Beta-arrestin arr-1 (arr-1) in Caenorhabditis elegans [P51485]

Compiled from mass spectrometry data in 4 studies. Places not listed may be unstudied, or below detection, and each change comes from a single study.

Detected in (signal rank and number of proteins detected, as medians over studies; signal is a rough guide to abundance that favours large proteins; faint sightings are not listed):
L4 larva  no. 4100 of 6000 (1 study)
whole animal  no. 4100 of 6000 (1 study)

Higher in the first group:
day 5 vs day 1 of adulthood, wild type [whole adult C. elegans worms]: 3.7× (n=4)
daf-2(e1370) vs wild type, both at day 15 of adulthood [whole adult C. elegans worms]: quantified only in daf-2 day 15 (n=4)

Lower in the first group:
cisplatin (300 ug/ml, 6 h) vs untreated, in sek-1 mutants [1-day-old adult Caenorhabditis elegans sek-1 mutant worms]: 1.3× (n=4)